**Rpn1 – Dolichyl-diphosphooligosaccharide--protein glycosyltransferase subunit 1, Mus musculus (entries 1 to 288 of 576)**

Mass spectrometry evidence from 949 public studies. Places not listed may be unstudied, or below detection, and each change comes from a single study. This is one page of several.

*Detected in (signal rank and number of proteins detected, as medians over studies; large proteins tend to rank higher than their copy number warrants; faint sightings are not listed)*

lymph node fibroblastic reticular cells  #31 of 2800 (1 study)
colon epithelium (Mus musculus with Citrobacter rodentium)  #50 of 6300 (1 study)
spermatocytes  #71 of 7000 (1 study)
lacrimal gland  #37 of 1500 (1 study)
Hoxb8-FL cells  #51 of 2600 (1 study)
pancreatic islets  #78 of 5500 (7 studies, 28 to 200)
spinal cord stem cell cultures  #90 of 4900 (1 study)
fibroblasts  #100 of 6400 (2 studies, 85 to 120)
intestinal crypts  #84 of 3800 (2 studies, 36 to 130)
spermatogonia  #100 of 5900 (2 studies, 98 to 110)
hepatoma cells  #130 of 8600 (1 study)
colon epithelial cells  #95 of 4700 (5 studies, 43 to 300)
bone marrow inflammatory monocytes  #110 of 6700 (1 study)
proximal colon  #110 of 5900 (1 study)
gastric epithelial cells  #93 of 4400 (1 study)
AML cells  #110 of 5600 (1 study)
pancreas  #74 of 2700 (5 studies, 22 to 120)
blood basophils  #91 of 3700 (1 study)
B16-F10 cells  #130 of 7400 (1 study)
MutuDC cells  #120 of 6400 (1 study)
sublingual gland  #94 of 3900 (1 study)
spinal cord neural stem cells  #110 of 5400 (1 study)
small intestine epithelium  #100 of 4200 (2 studies, 72 to 130)
Ba/F3 cells  #110 of 4900 (3 studies, 89 to 190)
lineage-negative bone marrow cells  #100 of 4000 (1 study)
podocytes  #120 of 5500 (2 studies, 110 to 130)
bone marrow-derived dendritic cells (Mus musculus with Murine coronavirus)  #84 of 2600 (1 study)
N9 microglia  #130 of 6300 (1 study)
skin fibroblasts  #120 of 5400 (1 study)
distal colon  #130 of 6000 (1 study)
cardiac endothelial cells  #78 of 2100 (1 study)
MH22a cells  #140 of 6300 (1 study)
glomeruli  #180 of 9700 (1 study)
pericytes  #130 of 5000 (1 study)
intestinal crypt (Paneth cell-enriched)  #58 of 1000 (1 study)
forebrain excitatory neurons  #130 of 4700 (1 study)
alveolar macrophages  #120 of 4000 (1 study)
MIN6 cells  #140 of 5600 (2 studies, 72 to 210)
cortical cultures (Mus musculus with Human alphaherpesvirus 1)  #120 of 4100 (1 study)
tenocytes  #150 of 6200 (1 study)
fetal liver HSPCs  #120 of 3800 (1 study)
lung fibroblasts  #160 of 7100 (1 study)
B16 cells  #140 of 5600 (1 study)
pulmonary artery smooth muscle cells  #92 of 2200 (1 study)
round spermatids  #160 of 6100 (2 studies, 72 to 240)
liver sinusoidal endothelial cells  #170 of 6500 (1 study)
dorsal root ganglion macrophages  #91 of 1900 (1 study)
spleen B cells  #160 of 5900 (2 studies, 150 to 180)
Paneth cells (Mus musculus with Salmonella enterica)  #140 of 4600 (1 study)
alveolar type 2 cells  #140 of 3700 (1 study)
blood progenitor cells  #200 of 8300 (1 study)
mini-oocytes  #180 of 6000 (1 study)
preosteoclasts  #170 of 5600 (1 study)
Paneth cells  #160 of 4600 (1 study)
Y1 cells  #140 of 3400 (1 study)
lymph node T cells  #200 of 7000 (1 study)
macrophages  #180 of 5500 (2 studies, 130 to 220)
colon secretory progenitor cells  #82 of 1100 (1 study)
MEF cells  #180 of 5100 (1 study)
liver endothelial cells  #160 of 4100 (1 study)
Th17 cells  #170 of 4600 (2 studies, 73 to 260)
RAW264.7 cells (Mus musculus with Streptococcus suis)  #130 of 2800 (1 study)
cytotoxic T cells  #200 of 6600 (5 studies, 200 to 250)
liver-recruited macrophages  #180 of 4600 (1 study)
Neuro-2a cells  #190 of 5200 (4 studies, 160 to 260)
testis  #180 of 4800 (10 studies, middle half 130 to 240)
intestinal villus  #83 of 1000 (1 study)
intestinal organoids  #180 of 4600 (3 studies, 93 to 190)
immortalized macrophages  #160 of 3400 (2 studies, 82 to 230)
bone marrow neutrophils  #170 of 3700 (4 studies, 160 to 300)
hematopoietic progenitor cells  #220 of 6600 (1 study)
intestinal epithelial cells  #240 of 7300 (1 study)
cancer-associated fibroblasts  #210 of 5500 (1 study)
J774A.1 cells  #160 of 3200 (2 studies, 98 to 220)
bone marrow-derived macrophages  #170 of 3600 (13 studies, middle half 120 to 300)
primary myoblasts  #210 of 5000 (2 studies, 110 to 300)
KP-1 cells  #180 of 3600 (1 study)
osteoclasts  #170 of 3400 (1 study)
spinal cord macrophages  #270 of 8400 (1 study)
bone marrow monocytes  #200 of 4100 (1 study)
natural killer cells  #210 of 4600 (2 studies, 170 to 250)
ovary  #260 of 6900 (2 studies, 170 to 340)
cortico-hippocampal neurons  #190 of 3800 (1 study)
TtT/GF cells  #140 of 2000 (1 study)
B cells  #250 of 6000 (3 studies, 110 to 380)
bEnd.3 cells  #230 of 5300 (2 studies, 210 to 260)
kidney glomerulus  #300 of 8800 (1 study)
peritoneal mast cells  #220 of 4700 (1 study)
cortical astrocytes  #200 of 3900 (2 studies, 170 to 230)
cerebral microvessels  #160 of 2300 (1 study)
peritoneal exudate cells  #230 of 4700 (1 study)
cultured microglia  #280 of 7000 (1 study)
embryo head  #280 of 7400 (1 study)
lung tumor  #230 of 5000 (2 studies, 220 to 250)
T cells  #240 of 5100 (4 studies, 120 to 300)
T-cell blasts  #210 of 4100 (1 study)
IMG microglial cells  #290 of 7700 (2 studies, 240 to 340)
colon absorptive progenitor cells  #140 of 1600 (1 study)
activated B cells  #300 of 7800 (2 studies, 260 to 340)
cecum  #220 of 4200 (1 study)
LM3 cells  #260 of 5800 (1 study)
leukemia stem cells  #270 of 6100 (2 studies, 240 to 290)
colon enterocytes  #130 of 1500 (1 study)
bone marrow-derived dendritic cells  #190 of 2900 (2 studies, 79 to 290)
colon  #200 of 3300 (12 studies, middle half 160 to 270)
GT1-7 cells  #220 of 3700 (1 study)
NSC-34 cells  #280 of 6300 (1 study)
NIH-3T3 cells  #240 of 4600 (8 studies, middle half 180 to 280)
submandibular gland  #220 of 3900 (1 study)
Th2 cells  #300 of 7200 (2 studies, 140 to 460)
peritoneal macrophages  #300 of 6800 (1 study)
neural progenitor cells  #230 of 4000 (2 studies, 150 to 310)
pancreatic epithelial cells  #270 of 5400 (1 study)
mesangial cells  #220 of 3500 (1 study)
splenic red pulp macrophages  #300 of 6400 (1 study)
jejunum  #250 of 4500 (4 studies, 160 to 1100)
stomach  #330 of 7700 (3 studies, 300 to 350)
calvarial osteoblasts  #260 of 4800 (1 study)
pancreatic cancer cells  #320 of 7100 (1 study)
nucleus pulposus  #250 of 4300 (1 study)
ileum  #150 of 1600 (3 studies, 95 to 180)
Hoxb8-derived neutrophils  #240 of 3900 (1 study)
forepaw  #230 of 3500 (1 study)
small intestine  #280 of 5200 (3 studies, 230 to 400)
microglia  #290 of 5600 (10 studies, middle half 240 to 320)
NCU10K cells  #230 of 3600 (1 study)
pancreatic beta cells  #200 of 2700 (2 studies, 170 to 240)
embryonic fibroblasts  #270 of 4800 (26 studies, middle half 230 to 360)
gonadal white adipose tissue  #130 of 1000 (1 study)
preCFU-E bone marrow progenitors  #260 of 4400 (1 study)
full-grown oocytes  #230 of 3200 (2 studies, 220 to 240)
CD8+ T cells  #320 of 6500 (15 studies, middle half 230 to 500)
astrocytes  #330 of 6800 (2 studies, 150 to 520)
glomerular endothelial cells  #260 of 4000 (1 study)
lung neutrophils  #260 of 4000 (2 studies, 220 to 290)
cortical projection neurons  #160 of 1400 (1 study)
Hoxb8 progenitor cells  #280 of 4800 (1 study)
germinal vesicle oocytes  #250 of 3800 (2 studies, 220 to 290)
bone marrow pro/pre-B cells  #270 of 4200 (1 study)
preMegE bone marrow progenitors  #270 of 4200 (1 study)
liver  #280 of 4500 (97 studies, middle half 200 to 400)
spleen  #320 of 6100 (13 studies, middle half 220 to 430)
KPK cells  #250 of 3700 (1 study)
mixed forebrain culture  #240 of 3300 (1 study)
LLC cells  #310 of 5500 (1 study)
dorsal root ganglion  #370 of 7900 (3 studies, 91 to 410)
prostate  #230 of 3100 (2 studies, 180 to 290)
naive CD8+ T cells  #290 of 4700 (2 studies, 240 to 340)
RAW264.7 cells  #260 of 3800 (6 studies, 130 to 590)
hepatocytes  #260 of 3600 (6 studies, 74 to 1300)
C2C12 cells  #340 of 6100 (2 studies, 310 to 360)
lung adenocarcinoma cells  #320 of 5500 (1 study)
primary neurons  #310 of 5000 (2 studies, 190 to 430)
monocytic MDSCs  #190 of 1900 (1 study)
kidney tubules  #340 of 6100 (2 studies, 240 to 440)
embryo  #320 of 5400 (2 studies, 280 to 360)
back skin dermis  #190 of 1900 (1 study)
abscess interface (Mus musculus with Staphylococcus aureus)  #210 of 2200 (1 study)
periodontal ligament  #99 of 500 (1 study)
thalamus  #420 of 8800 (1 study)
ileum (Mus musculus with Schistosoma mansoni)  #150 of 1100 (1 study)
large intestine  #380 of 7300 (1 study)
anterior presomitic mesoderm  #390 of 7500 (1 study)
cortical thymic epithelial cells  #250 of 2900 (1 study)
brain endothelial cells  #250 of 3100 (7 studies, 130 to 430)
retinal progenitor cells  #320 of 4700 (1 study)
tendon  #250 of 3000 (2 studies, 130 to 380)
hepatocellular carcinoma tumor  #150 of 1100 (1 study)
colon tuft cells  #130 of 830 (1 study)
J774A.1 cells (Mus musculus with Mycobacterium smegmatis)  #97 of 430 (1 study)
colon crypt stem cells  #190 of 1600 (1 study)
sperm  #300 of 4200 (3 studies, 57 to 430)
hematopoietic stem cells  #180 of 1500 (3 studies, 98 to 230)
calvaria  #320 of 4600 (1 study)
BMA3.1A7 cells  #350 of 5500 (1 study)
EpH4 cells  #200 of 1800 (1 study)
Hoxb8-derived macrophages  #350 of 5100 (2 studies, 290 to 410)
MII oocytes  #300 of 3800 (4 studies, 180 to 380)
somites  #420 of 7500 (1 study)
marginal zone B cells  #340 of 4900 (1 study)
splenic marginal zone B cells  #340 of 4900 (1 study)
BV-2 cells  #380 of 6000 (5 studies, 260 to 390)
late 1-cell embryo  #360 of 5200 (2 studies, 340 to 380)
aortic arch  #200 of 1700 (3 studies, 170 to 440)
late 2-cell embryo  #360 of 5200 (2 studies)
cortical neurons (Mus musculus with West Nile virus)  #340 of 4800 (1 study)
colon (Mus musculus with Citrobacter rodentium)  #340 of 4700 (1 study)
CLU177 cells  #320 of 4100 (1 study)
lung  #360 of 5000 (22 studies, middle half 230 to 520)
forearm bone  #400 of 6400 (1 study)
cortical GFP-negative cells  #320 of 3900 (2 studies, 300 to 340)
CT26 cells  #230 of 2100 (1 study)
muscle satellite cells  #260 of 2700 (1 study)
kidney  #350 of 4800 (28 studies, middle half 290 to 530)
activated CD4+ T cells  #350 of 4600 (2 studies, 340 to 360)
primary hepatocytes  #360 of 4900 (2 studies, 220 to 500)
inhibitory forebrain neurons  #310 of 3800 (1 study)
kidney abscess (Mus musculus with Staphylococcus aureus)  #240 of 2100 (1 study)
diaphragm  #400 of 6100 (1 study)
γδT17 cells  #400 of 6100 (1 study)
oocytes  #230 of 2000 (9 studies, middle half 180 to 270)
thymus  #460 of 7800 (3 studies, 230 to 590)
posterior presomitic mesoderm  #450 of 7400 (1 study)
gastruloids  #370 of 5000 (1 study)
superior mesenteric artery  #260 of 2400 (1 study)
head  #400 of 5800 (1 study)
lung endothelial cells  #160 of 900 (1 study)
femur  #420 of 6200 (1 study)
3T3-L1 adipocytes  #290 of 3000 (1 study)
cortical cultures  #280 of 2700 (2 studies, 110 to 440)
blood myeloid cells  #410 of 6000 (1 study)
gonadal white adipocytes  #470 of 7600 (1 study)
reprogrammed hepatocytes  #330 of 3800 (1 study)
embryonic stem cells  #380 of 4900 (26 studies, middle half 280 to 470)
type II pneumocytes  #220 of 1600 (1 study)
lung tumor-derived cells  #240 of 1800 (1 study)
thoracic aorta  #370 of 4400 (2 studies, 320 to 420)
muscle stem cells  #430 of 5900 (2 studies, 240 to 620)
cardiac outflow tract  #450 of 6200 (1 study)
pelvis  #450 of 6100 (1 study)
CD4+ T cells  #450 of 6100 (9 studies, middle half 340 to 600)
activated T cells  #280 of 2300 (1 study)
1-cell embryo  #260 of 2000 (2 studies, 240 to 280)
neural stem cells  #350 of 3600 (4 studies, 160 to 580)
Purkinje cells  #300 of 2600 (1 study)
back skin  #360 of 3600 (1 study)
quadriceps muscle  #330 of 3100 (3 studies, 330 to 820)
visceral adipose tissue  #480 of 6300 (2 studies, 470 to 490)
kidney (Mus musculus with Mouse kidney parvovirus)  #280 of 2100 (1 study)
naive CD4+ T cells  #360 of 3500 (4 studies, 250 to 650)
pluripotent stem cells  #510 of 7000 (1 study)
neural retina  #480 of 6200 (2 studies, 340 to 630)
skin  #310 of 2600 (4 studies, 180 to 500)
ear dermis  #280 of 2000 (1 study)
cortical neurons  #430 of 4900 (9 studies, middle half 350 to 480)
induced regulatory T cells  #380 of 3800 (1 study)
epididymal white adipose tissue  #430 of 4800 (5 studies, 48 to 850)
embryonic cerebral cortex  #490 of 6200 (2 studies, 280 to 700)
aortic root  #310 of 2400 (1 study)
AML12 cells  #400 of 4100 (3 studies, 180 to 430)
intestinal smooth muscle  #200 of 960 (1 study)
hippocampal neurons  #540 of 7300 (2 studies, 470 to 620)
tail tendon  #310 of 2300 (1 study)
bone marrow  #330 of 2600 (5 studies, 25 to 420)
CGR8 cells  #500 of 6000 (1 study)
granulosa cells  #370 of 3200 (1 study)
paw skin  #540 of 6900 (2 studies, 460 to 620)
bone marrow myeloid cells  #110 of 300 (1 study)
colonic mucus  #260 of 1500 (1 study)
MC3T3 cells  #140 of 480 (1 study)
adipose tissue  #530 of 6500 (1 study)
MPC3 cells  #330 of 2500 (1 study)
middle cerebral artery  #220 of 1100 (1 study)
intestine  #530 of 6000 (4 studies, 160 to 920)
subcutaneous white adipose tissue  #530 of 6100 (3 studies, 310 to 640)
hippocampal CA pyramidal cell layer  #420 of 3800 (1 study)
circle of Willis  #440 of 4000 (1 study)
lens  #390 of 3100 (2 studies, 330 to 440)
2-cell embryo  #300 of 1800 (2 studies, 270 to 330)
cecal submucosal edema  #320 of 2100 (1 study)
muscle  #420 of 3500 (3 studies, 360 to 500)
blastocyst  #460 of 4200 (5 studies, 310 to 760)
subcutaneous adipose tissue  #560 of 6200 (2 studies, 500 to 620)
prefrontal cortex  #540 of 5600 (4 studies, 210 to 650)
metaphase II oocytes  #290 of 1600 (1 study)
C2C12 myotubes  #450 of 3700 (4 studies, 380 to 890)
immortalized bone marrow-derived macrophages  #490 of 4400 (5 studies, 370 to 1200)
gonadal adipose tissue  #590 of 6400 (1 study)
mast cells  #600 of 6600 (1 study)
mIMCD-3 cells  #540 of 5100 (2 studies, 280 to 790)
small cell lung cancer cells  #580 of 5700 (1 study)
Hepa 1-6 cells  #600 of 6100 (2 studies, 480 to 720)
ventral tegmental area  #440 of 3200 (1 study)
glomerulus  #500 of 4200 (5 studies, 95 to 1100)
sciatic nerve  #620 of 6400 (5 studies, 200 to 1100)
forebrain  #530 of 4700 (2 studies, 190 to 870)
heart endothelial cells  #220 of 820 (1 study)
oocytes and preimplantation embryos  #410 of 2600 (1 study)
trachea  #280 of 1300 (1 study)
kidney cortex  #330 of 1700 (2 studies, 310 to 360)
small mesenteric artery  #270 of 1100 (1 study)
ML-1 cells  #690 of 7000 (1 study)
4-cell embryo  #340 of 1700 (4 studies, 260 to 370)
activated splenocytes  #590 of 5000 (1 study)
LSK hematopoietic stem and progenitor cells  #330 of 1500 (1 study)
dentate gyrus granule cell layer  #520 of 3700 (1 study)
feces (microbial community with Mus musculus)  #240 of 750 (1 study)
bone marrow-derived macrophages (Mus musculus with Mycobacterium avium)  #400 of 2100 (1 study)